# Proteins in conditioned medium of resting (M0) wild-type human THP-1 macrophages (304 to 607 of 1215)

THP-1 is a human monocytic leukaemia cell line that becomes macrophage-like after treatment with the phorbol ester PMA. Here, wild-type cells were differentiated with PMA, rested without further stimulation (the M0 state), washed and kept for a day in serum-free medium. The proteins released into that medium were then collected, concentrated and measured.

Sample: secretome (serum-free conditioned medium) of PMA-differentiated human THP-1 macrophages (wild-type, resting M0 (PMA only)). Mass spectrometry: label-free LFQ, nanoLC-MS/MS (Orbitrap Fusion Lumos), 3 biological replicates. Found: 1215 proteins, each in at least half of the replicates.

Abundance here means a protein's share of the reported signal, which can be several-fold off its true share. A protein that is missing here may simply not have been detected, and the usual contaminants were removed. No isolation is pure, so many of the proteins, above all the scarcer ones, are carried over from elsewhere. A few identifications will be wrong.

rank,gene,accession,protein,abundance (%),usual location
304,CCT6A,P40227,T-complex protein 1 subunit zeta,0.037,cytoplasm
305,RPL12,P30050,Large ribosomal subunit protein uL11,0.037,cytoplasm
306,TIMP2,P16035,Metalloproteinase inhibitor 2,0.037,secreted
307,HSPD1,P10809,"60 kDa heat shock protein, mitochondrial",0.036,mitochondrion
308,XRCC6,P12956,X-ray repair cross-complementing protein 6,0.036,nucleus and chromosome
309,GLOD4,Q9HC38,Glyoxalase domain-containing protein 4,0.036,mitochondrion
310,CD14,P08571,Monocyte differentiation antigen CD14,0.035,cell membrane and secreted
311,HNRNPC/HNRNPCL1/HNRNPCL3/…,P07910,Heterogeneous nuclear ribonucleoproteins C1/C2,0.035,nucleus
312,HMGB3,O15347,High mobility group protein B3,0.035,nucleus and chromosome
313,HPRT1,P00492,Hypoxanthine-guanine phosphoribosyltransferase,0.035,cytoplasm
314,LTA4H,P09960,Leukotriene A-4 hydrolase,0.035,cytoplasm
315,MAT2A,P31153,S-adenosylmethionine synthase isoform type-2,0.035,
316,PRKCSH,P14314,Glucosidase 2 subunit beta,0.035,endoplasmic reticulum
317,BSG,P35613,Basigin,0.035,melanosome and cell membrane
318,EIF1,P41567,Eukaryotic translation initiation factor 1,0.035,cytoplasm
319,GANAB,Q14697,Neutral alpha-glucosidase AB,0.034,endoplasmic reticulum and Golgi
320,RBM8A,Q9Y5S9,RNA-binding protein 8A,0.034,nucleus and cytoplasm
321,NUTF2,P61970,Nuclear transport factor 2,0.034,cytoplasm and cytosol
322,SUMO1,P63165,Small ubiquitin-related modifier 1,0.034,nucleus and cytoplasm
323,CACYBP,Q9HB71,Calcyclin-binding protein,0.034,nucleus and cytoplasm
324,PTMS,P20962,Parathymosin,0.034,
325,HSPA1A/HSPA1B,P0DMV8,Heat shock 70 kDa protein 1A,0.034,cytoplasm and nucleus
326,ILF3,Q12906,Interleukin enhancer-binding factor 3,0.034,nucleus and nucleolus
327,RBMX/RBMXL1,P38159,"RNA-binding motif protein, X chromosome",0.033,nucleus
328,CCT5,P48643,T-complex protein 1 subunit epsilon,0.033,cytoplasm and cytoskeleton
329,AZU1,P20160,Azurocidin,0.033,cytoplasmic granule membrane
330,RAB11B/RAB11A,Q15907,Ras-related protein Rab-11B,0.033,recycling endosome membrane and cytoplasmic vesicle
331,FH,P07954,"Fumarate hydratase, mitochondrial",0.033,mitochondrion and cytoplasm
332,EIF6,P56537,Eukaryotic translation initiation factor 6,0.033,cytoplasm and nucleus
333,ILF2,Q12905,Interleukin enhancer-binding factor 2,0.033,nucleus and nucleolus
334,MMP14,P50281,Matrix metalloproteinase-14,0.032,cell membrane and melanosome
335,SRSF7,Q16629,Serine/arginine-rich splicing factor 7,0.032,nucleus and cytoplasm
336,RPS12,P25398,Small ribosomal subunit protein eS12,0.032,cytoplasm and nucleus
337,PSME2,Q9UL46,Proteasome activator complex subunit 2,0.032,
338,S100A8,P05109,Protein S100-A8,0.032,secreted and cytoplasm
339,PYCARD,Q9ULZ3,Apoptosis-associated speck-like protein containing a CARD,0.032,cytoplasm and inflammasome
340,SWAP70,Q9UH65,Switch-associated protein 70,0.032,cytoplasm and cell membrane
341,LMNB1,P20700,Lamin-B1,0.032,nucleus
342,MYL12A/MYL12B/MYL9,P19105,Myosin regulatory light chain 12A,0.031,
343,RNH1,P13489,Ribonuclease inhibitor,0.031,cytoplasm and nucleus
344,KYNU,Q16719,Kynureninase,0.031,cytoplasm and cytosol
345,PSAT1,Q9Y617,Phosphoserine aminotransferase,0.031,
346,NIBAN2,Q96TA1,Protein Niban 2,0.031,cytoplasm and cytosol
347,CNDP2,Q96KP4,Cytosolic non-specific dipeptidase,0.031,cytoplasm
348,PPIF,P30405,"Peptidyl-prolyl cis-trans isomerase F, mitochondrial",0.031,mitochondrion
349,DDX39B,Q13838,Spliceosome RNA helicase DDX39B,0.031,nucleus and cytoplasm
350,RPS2,P15880,Small ribosomal subunit protein uS5,0.03,cytoplasm and nucleus
351,UBE2I,P63279,SUMO-conjugating enzyme UBC9,0.03,nucleus and cytoplasm
352,RPL22,P35268,Large ribosomal subunit protein eL22,0.03,cytoplasm
353,ZYX,Q15942,Zyxin,0.03,cytoplasm and cytoskeleton
354,RPS3A,P61247,Small ribosomal subunit protein eS1,0.03,cytoplasm and nucleus
355,CDC42,P60953,Cell division control protein 42 homolog,0.029,cell membrane and cytoplasm
356,EIF4B,P23588,Eukaryotic translation initiation factor 4B,0.029,
357,ATIC,P31939,Bifunctional purine biosynthesis protein ATIC,0.029,cytoplasm and cytosol
358,PCNA,P12004,Proliferating cell nuclear antigen,0.029,nucleus
359,CYRIB,Q9NUQ9,CYFIP-related Rac1 interactor B,0.029,membrane and mitochondrion
360,CDC37,Q16543,Hsp90 co-chaperone Cdc37,0.029,cytoplasm
361,FKBP4,Q02790,Peptidyl-prolyl cis-trans isomerase FKBP4,0.028,cytoplasm and cytosol
362,RPLP0/RPLP0P6,P05388,Large ribosomal subunit protein uL10,0.028,nucleus and cytoplasm
363,STIP1,P31948,Stress-induced-phosphoprotein 1,0.028,cytoplasm and nucleus
364,CTSS,P25774,Cathepsin S,0.028,lysosome and secreted
365,ASS1,P00966,Argininosuccinate synthase,0.028,cytoplasm and cytosol
366,ITGB2,P05107,Integrin beta-2,0.028,cell membrane and membrane raft
367,RAD23B,P54727,UV excision repair protein RAD23 homolog B,0.028,nucleus and cytoplasm
368,KHSRP,Q92945,Far upstream element-binding protein 2,0.028,nucleus and cytoplasm
369,RTN4,Q9NQC3,Reticulon-4,0.027,endoplasmic reticulum and cell membrane
370,DYNC1I2,Q13409,Cytoplasmic dynein 1 intermediate chain 2,0.027,cytoplasm and cytoskeleton
371,RPL17,P18621,Large ribosomal subunit protein uL22,0.027,cytoplasm
372,COL6A3,P12111,Collagen alpha-3(VI) chain,0.027,secreted and extracellular space
373,DDT/DDTL,P30046,D-dopachrome decarboxylase,0.027,cytoplasm
374,ITM2B,Q9Y287,Integral membrane protein 2B,0.027,Golgi and cell membrane
375,SIRPA/SIRPB1,P78324,Tyrosine-protein phosphatase non-receptor type substrate 1,0.027,membrane
376,CAB39,Q9Y376,Calcium-binding protein 39,0.027,cytoplasm
377,ICAM1,P05362,Intercellular adhesion molecule 1,0.027,membrane
378,TARS1,P26639,"Threonine--tRNA ligase 1, cytoplasmic",0.027,cytoplasm
379,GOT1,P17174,"Aspartate aminotransferase, cytoplasmic",0.027,cytoplasm
380,COPA,P53621,Coatomer subunit alpha,0.027,cytoplasm and Golgi
381,ST13/ST13P5/ST13P4,P50502,Hsc70-interacting protein,0.027,cytoplasm
382,RNPEP,Q9H4A4,Aminopeptidase B,0.027,secreted
383,PSMB7,Q99436,Proteasome subunit beta type-7,0.027,cytoplasm and nucleus
384,HEXA,P06865,Beta-hexosaminidase subunit alpha,0.027,lysosome
385,EIF2S2,P20042,Eukaryotic translation initiation factor 2 subunit 2,0.027,cytoplasm and cytosol
386,HLA-C,P10321,"HLA class I histocompatibility antigen, C alpha chain",0.027,cell membrane and endoplasmic reticulum
387,NASP,P49321,Nuclear autoantigenic sperm protein,0.026,cytoplasm and nucleus
388,HSPH1,Q92598,Heat shock protein 105 kDa,0.026,cytoplasm
389,VPS35,Q96QK1,Vacuolar protein sorting-associated protein 35,0.026,cytoplasm and membrane
390,GARS1,P41250,Glycine--tRNA ligase,0.026,cytoplasm and cell projection
391,G6PD,P11413,Glucose-6-phosphate 1-dehydrogenase,0.026,cytoplasm and cytosol
392,PSMB9,P28065,Proteasome subunit beta type-9,0.026,cytoplasm and nucleus
393,BANF1,O75531,Barrier-to-autointegration factor,0.026,nucleus and chromosome
394,DARS1,P14868,"Aspartate--tRNA ligase, cytoplasmic",0.026,cytoplasm and cytosol
395,PPIC,P45877,Peptidyl-prolyl cis-trans isomerase C,0.025,cytoplasm
396,ATOX1,O00244,Copper transport protein ATOX1,0.025,
397,CSE1L,P55060,Exportin-2,0.025,cytoplasm and nucleus
398,MYDGF,Q969H8,Myeloid-derived growth factor,0.025,secreted and endoplasmic reticulum
399,HMGN1,P05114,Non-histone chromosomal protein HMG-14,0.025,nucleus and cytoplasm
400,EFHD2,Q96C19,EF-hand domain-containing protein D2,0.025,membrane raft
401,SARNP,P82979,SAP domain-containing ribonucleoprotein,0.025,nucleus
402,DNAJC8,O75937,DnaJ homolog subfamily C member 8,0.025,nucleus
403,GM2A,P17900,Ganglioside GM2 activator,0.025,lysosome
404,RPS6,P62753,Small ribosomal subunit protein eS6,0.025,cytoplasm and nucleus
405,DNAJB11,Q9UBS4,DnaJ homolog subfamily B member 11,0.025,endoplasmic reticulum
406,FERMT3,Q86UX7,Fermitin family homolog 3,0.025,cell projection and podosome
407,PLEK,P08567,Pleckstrin,0.025,
408,ARF3/ARF1/ARF5,P61204,ADP-ribosylation factor 3,0.025,Golgi and cytoplasm
409,C1QBP,Q07021,"Complement component 1 Q subcomponent-binding protein, mitochondrial",0.024,mitochondrion and nucleus
410,RAC2,P15153,Ras-related C3 botulinum toxin substrate 2,0.024,cytoplasm
411,TPD52L2,O43399,Tumor protein D54,0.024,
412,ATP6V1A,P38606,V-type proton ATPase catalytic subunit A,0.024,cytoplasm and cytosol
413,RPS9,P46781,Small ribosomal subunit protein uS4,0.024,cytoplasm and nucleus
414,ADSS2,P30520,Adenylosuccinate synthetase isozyme 2,0.024,cytoplasm and mitochondrion
415,DYNLL1/DYNLL2,P63167,"Dynein light chain 1, cytoplasmic",0.024,cytoplasm and cytoskeleton
416,UBA1,P22314,Ubiquitin-like modifier-activating enzyme 1,0.024,cytoplasm and mitochondrion
417,AOC1,P19801,Diamine oxidase [copper-containing],0.024,secreted and extracellular space
418,MAPRE1,Q15691,Microtubule-associated protein RP/EB family member 1,0.024,cytoplasm and cytoskeleton
419,HNRNPR,O43390,Heterogeneous nuclear ribonucleoprotein R,0.024,nucleus and microsome
420,TRIM28,Q13263,Transcription intermediary factor 1-beta,0.024,nucleus
421,NPEPPS,P55786,Puromycin-sensitive aminopeptidase,0.024,cytoplasm and cytosol
422,BCAT1,P54687,"Branched-chain-amino-acid aminotransferase, cytosolic",0.024,cytoplasm
423,GSR,P00390,"Glutathione reductase, mitochondrial",0.024,mitochondrion and cytoplasm
424,OTUB1,Q96FW1,Ubiquitin thioesterase OTUB1,0.024,cytoplasm
425,HINT1,P49773,Adenosine 5'-monophosphoramidase HINT1,0.024,cytoplasm and nucleus
426,CPPED1,Q9BRF8,Serine/threonine-protein phosphatase CPPED1,0.024,cytoplasm
427,RPS8,P62241,Small ribosomal subunit protein eS8,0.023,cytoplasm and membrane
428,CLIC4,Q9Y696,Chloride intracellular channel protein 4,0.023,cytoplasm and cytoskeleton
429,GRB2,P62993,Growth factor receptor-bound protein 2,0.023,nucleus and cytoplasm
430,RPS14,P62263,Small ribosomal subunit protein uS11,0.023,cytoplasm and nucleus
431,LDLR,P01130,Low-density lipoprotein receptor,0.023,cell membrane and membrane
432,RPL7A,P62424,Large ribosomal subunit protein eL8,0.023,cytoplasm
433,PLEC,Q15149,Plectin,0.023,cytoplasm and cytoskeleton
434,PAFAH1B1,P43034,Platelet-activating factor acetylhydrolase IB subunit beta,0.023,cytoplasm and cytoskeleton
435,NUDC,Q9Y266,Nuclear migration protein nudC,0.023,cytoplasm and cytoskeleton
436,TSNAX,Q99598,Translin-associated protein X,0.023,cytoplasm and perinuclear region
437,UROD,P06132,Uroporphyrinogen decarboxylase,0.023,cytoplasm and cytosol
438,LGALS3BP,Q08380,Galectin-3-binding protein,0.023,secreted and extracellular space
439,ADH5,P11766,Alcohol dehydrogenase class-3,0.023,cytoplasm
440,PPP2R1A,P30153,Serine/threonine-protein phosphatase 2A 65 kDa regulatory subunit A alpha isoform,0.023,cytoplasm and nucleus
441,PTBP1,P26599,Polypyrimidine tract-binding protein 1,0.023,nucleus
442,PPIH,O43447,Peptidyl-prolyl cis-trans isomerase H,0.023,nucleus and cytoplasm
443,VCL,P18206,Vinculin,0.023,cell membrane and cell junction
444,PFAS,O15067,Phosphoribosylformylglycinamidine synthase,0.022,cytoplasm
445,CAND1,Q86VP6,Cullin-associated NEDD8-dissociated protein 1,0.022,cytoplasm and nucleus
446,ITGAM,P11215,Integrin alpha-M,0.022,cell membrane and membrane raft
447,PLXNA1,Q9UIW2,Plexin-A1,0.022,cell membrane
448,DDB1,Q16531,DNA damage-binding protein 1,0.022,cytoplasm and nucleus
449,RPL30,P62888,Large ribosomal subunit protein eL30,0.022,cytoplasm
450,ACO2,Q99798,"Aconitate hydratase, mitochondrial",0.022,mitochondrion
451,U2AF2,P26368,Splicing factor U2AF 65 kDa subunit,0.022,nucleus
452,PAPSS1,O43252,Bifunctional 3'-phosphoadenosine 5'-phosphosulfate synthase 1,0.022,
453,ARHGAP1,Q07960,Rho GTPase-activating protein 1,0.022,cytoplasm
454,LSM2,Q9Y333,U6 snRNA-associated Sm-like protein LSm2,0.022,nucleus
455,PCMT1,P22061,Protein-L-isoaspartate(D-aspartate) O-methyltransferase,0.022,cytoplasm and cytosol
456,PDCD5,O14737,Programmed cell death protein 5,0.022,
457,CDV3,Q9UKY7,Protein CDV3 homolog,0.022,cytoplasm
458,VAPA,Q9P0L0,Vesicle-associated membrane protein-associated protein A,0.022,endoplasmic reticulum and cell membrane
459,NUDT5,Q9UKK9,ADP-sugar pyrophosphatase,0.021,nucleus
460,PSMD6,Q15008,26S proteasome non-ATPase regulatory subunit 6,0.021,
461,G3BP1,Q13283,Ras GTPase-activating protein-binding protein 1,0.021,cytoplasm and cytosol
462,PFDN2,Q9UHV9,Prefoldin subunit 2,0.021,nucleus and cytoplasm
463,PGLS,O95336,6-phosphogluconolactonase,0.021,cytoplasm
464,HARS1,P12081,"Histidine--tRNA ligase, cytoplasmic",0.021,cytoplasm
465,AGRN,O00468,Agrin,0.021,secreted and extracellular space
466,MAP4,P27816,Microtubule-associated protein 4,0.021,cytoplasm and cytoskeleton
467,AARS1,P49588,"Alanine--tRNA ligase, cytoplasmic",0.021,cytoplasm and nucleus
468,EIF3J,O75822,Eukaryotic translation initiation factor 3 subunit J,0.021,cytoplasm
469,RANBP1,P43487,Ran-specific GTPase-activating protein,0.021,
470,FUCA2,Q9BTY2,Plasma alpha-L-fucosidase,0.021,secreted
471,CORO1C,Q9ULV4,Coronin-1C,0.021,cell membrane and cell projection
472,ADSL,P30566,Adenylosuccinate lyase,0.021,
473,PDIA4,P13667,Protein disulfide-isomerase A4,0.021,endoplasmic reticulum and melanosome
474,DKC1,O60832,H/ACA ribonucleoprotein complex subunit DKC1,0.021,nucleus and nucleolus
475,TXNRD1,Q16881,"Thioredoxin reductase 1, cytoplasmic",0.021,cytoplasm and nucleus
476,ESD,P10768,S-formylglutathione hydrolase,0.02,cytoplasm and cytoplasmic vesicle
477,RPL23A,P62750,Large ribosomal subunit protein uL23,0.02,cytoplasm and nucleus
478,NARS1,O43776,"Asparagine--tRNA ligase, cytoplasmic",0.02,cytoplasm
479,IPO7,O95373,Importin-7,0.02,cytoplasm and nucleus
480,SDF4,Q9BRK5,45 kDa calcium-binding protein,0.02,Golgi and cytoplasm
481,MACROH2A1,O75367,Core histone macro-H2A.1,0.02,nucleus and chromosome
482,WDR82,Q6UXN9,WD repeat-containing protein 82,0.02,nucleus and chromosome
483,SAMHD1,Q9Y3Z3,Deoxynucleoside triphosphate triphosphohydrolase SAMHD1,0.02,nucleus and chromosome
484,RPL4,P36578,Large ribosomal subunit protein uL4,0.02,cytoplasm
485,PSMB10,P40306,Proteasome subunit beta type-10,0.02,cytoplasm and nucleus
486,ANP32E,Q9BTT0,Acidic leucine-rich nuclear phosphoprotein 32 family member E,0.02,cytoplasm and nucleus
487,RPS11,P62280,Small ribosomal subunit protein uS17,0.02,cytoplasm and nucleus
488,ABHD14B,Q96IU4,Putative protein-lysine deacylase ABHD14B,0.02,cytoplasm and nucleus
489,PAICS,P22234,Bifunctional phosphoribosylaminoimidazole carboxylase/phosphoribosylaminoimidazole succinocarboxamide synthetase,0.019,
490,RAB7A,P51149,Ras-related protein Rab-7a,0.019,cytoplasmic vesicle and phagosome membrane
491,MCM2,P49736,DNA replication licensing factor MCM2,0.019,nucleus and chromosome
492,RPS26/RPS26P11,P62854,Small ribosomal subunit protein eS26,0.019,cytoplasm and cytosol
493,PGM1,P36871,Phosphoglucomutase-1,0.019,cytoplasm
494,ARCN1,P48444,Coatomer subunit delta,0.019,cytoplasm and Golgi
495,GLRX3,O76003,Glutaredoxin-3,0.019,cytoplasm and cytosol
496,ELANE,P08246,Neutrophil elastase,0.019,cytoplasmic vesicle and phagosome
497,ULBP2/RAET1G/RAET1L,Q9BZM5,UL16-binding protein 2,0.019,cell membrane and endoplasmic reticulum
498,GDI1,P31150,Rab GDP dissociation inhibitor alpha,0.019,cytoplasm and Golgi
499,SFPQ,P23246,"Splicing factor, proline- and glutamine-rich",0.019,nucleus and cytoplasm
500,HLA-E,P13747,"HLA class I histocompatibility antigen, alpha chain E",0.019,cell membrane and Golgi
501,GNPDA1,P46926,Glucosamine-6-phosphate deaminase 1,0.019,cytoplasm
502,RPLP1,P05386,Large ribosomal subunit protein P1,0.019,
503,STRAP,Q9Y3F4,Serine-threonine kinase receptor-associated protein,0.019,cytoplasm and nucleus
504,S100A9,P06702,Protein S100-A9,0.019,secreted and cytoplasm
505,RPS18,P62269,Small ribosomal subunit protein uS13,0.019,cytoplasm
506,PARP1,P09874,Poly [ADP-ribose] polymerase 1,0.019,chromosome and nucleus
507,NAXE,Q8NCW5,NAD(P)H-hydrate epimerase,0.019,mitochondrion and secreted
508,CLTA,P09496,Clathrin light chain A,0.019,cytoplasmic vesicle membrane and membrane
509,PRDX5,P30044,"Peroxiredoxin-5, mitochondrial",0.019,mitochondrion and cytoplasm
510,EIF3D,O15371,Eukaryotic translation initiation factor 3 subunit D,0.018,cytoplasm
511,TPP2,P29144,Tripeptidyl-peptidase 2,0.018,cytoplasm and nucleus
512,EIF3B,P55884,Eukaryotic translation initiation factor 3 subunit B,0.018,cytoplasm and stress granule
513,EIF2S1,P05198,Eukaryotic translation initiation factor 2 subunit 1,0.018,cytoplasm and stress granule
514,XPNPEP1,Q9NQW7,Xaa-Pro aminopeptidase 1,0.018,cytoplasm and cytosol
515,UGP2,Q16851,UTP--glucose-1-phosphate uridylyltransferase,0.018,cytoplasm
516,CLEC11A,Q9Y240,C-type lectin domain family 11 member A,0.018,cytoplasm and secreted
517,CALU,O43852,Calumenin,0.018,endoplasmic reticulum and Golgi
518,PLOD3,O60568,Multifunctional procollagen lysine hydroxylase and glycosyltransferase LH3,0.018,rough endoplasmic reticulum and endoplasmic reticulum
519,GNS,P15586,N-acetylglucosamine-6-sulfatase,0.018,lysosome
520,RPS13,P62277,Small ribosomal subunit protein uS15,0.018,cytoplasm and nucleus
521,RPS7,P62081,Small ribosomal subunit protein eS7,0.018,cytoplasm and cytoskeleton
522,PSMB5,P28074,Proteasome subunit beta type-5,0.018,cytoplasm and nucleus
523,FABP3,P05413,"Fatty acid-binding protein, heart",0.018,cytoplasm
524,SAE1,Q9UBE0,SUMO-activating enzyme subunit 1,0.018,nucleus
525,EIF4E,P06730,Eukaryotic translation initiation factor 4E,0.018,cytoplasm and p-body
526,IMPDH2,P12268,Inosine-5'-monophosphate dehydrogenase 2,0.018,cytoplasm and nucleus
527,RPL18,Q07020,Large ribosomal subunit protein eL18,0.018,cytoplasm and cytosol
528,RPS16,P62249,Small ribosomal subunit protein uS9,0.018,cytoplasm and nucleus
529,RPS15A,P62244,Small ribosomal subunit protein uS8,0.018,cytoplasm and nucleus
530,GPX1,P07203,Glutathione peroxidase 1,0.018,cytoplasm and mitochondrion
531,RPS21,P63220,Small ribosomal subunit protein eS21,0.018,cytoplasm and cytosol
532,RPL13,P26373,Large ribosomal subunit protein eL13,0.018,cytoplasm
533,SHISA5,Q8N114,Protein shisa-5,0.018,endoplasmic reticulum and nucleus
534,APEH,P13798,Acylamino-acid-releasing enzyme,0.018,cytoplasm
535,VASP,P50552,Vasodilator-stimulated phosphoprotein,0.018,cytoplasm and cytoskeleton
536,COPE,O14579,Coatomer subunit epsilon,0.018,cytoplasm and Golgi
537,BLMH,Q13867,Bleomycin hydrolase,0.018,cytoplasm and cytoplasmic granule
538,FKBP3,Q00688,Peptidyl-prolyl cis-trans isomerase FKBP3,0.017,nucleus
539,CBR1,P16152,Carbonyl reductase [NADPH] 1,0.017,cytoplasm
540,TPR,P12270,Nucleoprotein TPR,0.017,nucleus and nuclear pore complex
541,CRIP1,P50238,Cysteine-rich protein 1,0.017,
542,TMPO,P42167,"Lamina-associated polypeptide 2, isoforms beta/gamma",0.017,nucleus and cytoplasm
543,RPL15,P61313,Large ribosomal subunit protein eL15,0.017,cytoplasm
544,PLD3,Q8IV08,5'-3' exonuclease PLD3,0.017,endoplasmic reticulum and lysosome
545,SOD2,P04179,"Superoxide dismutase [Mn], mitochondrial",0.017,mitochondrion
546,SRP14,P37108,Signal recognition particle 14 kDa protein,0.017,cytoplasm
547,LRRFIP1,Q32MZ4,Leucine-rich repeat flightless-interacting protein 1,0.017,nucleus and cytoplasm
548,PPIL1,Q9Y3C6,Peptidyl-prolyl cis-trans isomerase-like 1,0.017,nucleus
549,ACAT2,Q9BWD1,"Acetyl-CoA acetyltransferase, cytosolic",0.017,cytoplasm and cytosol
550,EIF3I,Q13347,Eukaryotic translation initiation factor 3 subunit I,0.017,cytoplasm
551,PTPN6,P29350,Tyrosine-protein phosphatase non-receptor type 6,0.017,cytoplasm and nucleus
552,CUTA,O60888,Protein CutA,0.017,
553,RPS5,P46782,Small ribosomal subunit protein uS7,0.017,cytoplasm and nucleus
554,UBE2D3,P61077,Ubiquitin-conjugating enzyme E2 D3,0.017,cell membrane and endosome membrane
555,EIF3G,O75821,Eukaryotic translation initiation factor 3 subunit G,0.017,cytoplasm and nucleus
556,ECH1,Q13011,"Delta(3,5)-Delta(2,4)-dienoyl-CoA isomerase, mitochondrial",0.017,mitochondrion and peroxisome
557,SPOCK1,Q08629,Testican-1,0.016,secreted and extracellular space
558,MAT2B,Q9NZL9,Methionine adenosyltransferase 2 subunit beta,0.016,
559,SRSF6/SRSF4,Q13247,Serine/arginine-rich splicing factor 6,0.016,nucleus
560,PRPF19,Q9UMS4,Pre-mRNA-processing factor 19,0.016,nucleus and nucleoplasm
561,UBE2K,P61086,Ubiquitin-conjugating enzyme E2 K,0.016,cytoplasm
562,EIF3A,Q14152,Eukaryotic translation initiation factor 3 subunit A,0.016,cytoplasm
563,RPL31,P62899,Large ribosomal subunit protein eL31,0.016,cytoplasm
564,CTPS1,P17812,CTP synthase 1,0.016,cytoplasm and cytosol
565,TPSAB1/TPSB2,Q15661,Tryptase alpha/beta-1,0.016,secreted
566,SERPINI1,Q99574,Neuroserpin,0.016,secreted and cytoplasmic vesicle
567,TYMP,P19971,Thymidine phosphorylase,0.016,
568,PPP2CA/PPP2CB,P67775,Serine/threonine-protein phosphatase 2A catalytic subunit alpha isoform,0.016,cytoplasm and nucleus
569,ERAP1,Q9NZ08,Endoplasmic reticulum aminopeptidase 1,0.016,endoplasmic reticulum
570,EPRS1,P07814,Bifunctional glutamate/proline--tRNA ligase,0.016,cytoplasm and cytosol
571,PITPNB,P48739,Phosphatidylinositol transfer protein beta isoform,0.016,Golgi and endoplasmic reticulum
572,SARS1,P49591,"Serine--tRNA ligase, cytoplasmic",0.016,cytoplasm and nucleus
573,XPO1,O14980,Exportin-1,0.016,cytoplasm and nucleus
574,DNPH1,O43598,5-hydroxymethyl-dUMP N-hydrolase,0.016,cytoplasm and nucleus
575,IL4I1,Q96RQ9,L-amino-acid oxidase,0.016,secreted and lysosome
576,CTSC,P53634,Dipeptidyl peptidase 1,0.016,lysosome
577,SKP1,P63208,S-phase kinase-associated protein 1,0.016,
578,GPC4,O75487,Glypican-4,0.016,cell membrane and secreted
579,PDXK,O00764,Pyridoxal kinase,0.016,cytoplasm and cytosol
580,PCBP1,Q15365,Poly(rC)-binding protein 1,0.016,nucleus and cytoplasm
581,DNASE2,O00115,Deoxyribonuclease-2-alpha,0.015,lysosome
582,PPP1CA,P62136,Serine/threonine-protein phosphatase PP1-alpha catalytic subunit,0.015,cytoplasm and nucleus
583,EIF5B,O60841,Eukaryotic translation initiation factor 5B,0.015,cytoplasm
584,ALDH9A1,P49189,4-trimethylaminobutyraldehyde dehydrogenase,0.015,cytoplasm and cytosol
585,ANXA1,P04083,Annexin A1,0.015,nucleus and cytoplasm
586,HNRNPAB,Q99729,Heterogeneous nuclear ribonucleoprotein A/B,0.015,nucleus and cytoplasm
587,TXNL1,O43396,Thioredoxin-like protein 1,0.015,cytoplasm and nucleus
588,IFT25,Q9Y547,Intraflagellar transport protein 25 homolog,0.015,cell projection and cilium
589,LSM8,O95777,U6 snRNA-associated Sm-like protein LSm8,0.015,nucleus
590,CMPK1,P30085,UMP-CMP kinase,0.015,nucleus and cytoplasm
591,RPL6,Q02878,Large ribosomal subunit protein eL6,0.015,cytoplasm and cytosol
592,PRMT1,Q99873,Protein arginine N-methyltransferase 1,0.015,nucleus and nucleoplasm
593,UBA2,Q9UBT2,SUMO-activating enzyme subunit 2,0.015,cytoplasm and nucleus
594,RPL27A,P46776,Large ribosomal subunit protein uL15,0.015,cytoplasm
595,BPNT1,O95861,"3'(2'),5'-bisphosphate nucleotidase 1",0.015,
596,RPL11,P62913,Large ribosomal subunit protein uL5,0.015,nucleus and nucleolus
597,RPL9,P32969,Large ribosomal subunit protein uL6,0.015,cytoplasm
598,TFG,Q92734,Protein TFG,0.015,endoplasmic reticulum
599,GMFG,O60234,Glia maturation factor gamma,0.015,
600,G3BP2,Q9UN86,Ras GTPase-activating protein-binding protein 2,0.015,cytoplasm and stress granule
601,PDAP1,Q13442,28 kDa heat- and acid-stable phosphoprotein,0.015,
602,DDX17,Q92841,Probable ATP-dependent RNA helicase DDX17,0.015,nucleus and nucleolus
603,PHGDH,O43175,D-3-phosphoglycerate dehydrogenase,0.015,
604,SYNE1,Q8NF91,Nesprin-1,0.015,nucleus and cytoplasm
605,EIF5,P55010,Eukaryotic translation initiation factor 5,0.015,cytoplasm
606,UFM1,P61960,Ubiquitin-fold modifier 1,0.015,nucleus and cytoplasm
607,SAFB,Q15424,Scaffold attachment factor B1,0.015,nucleus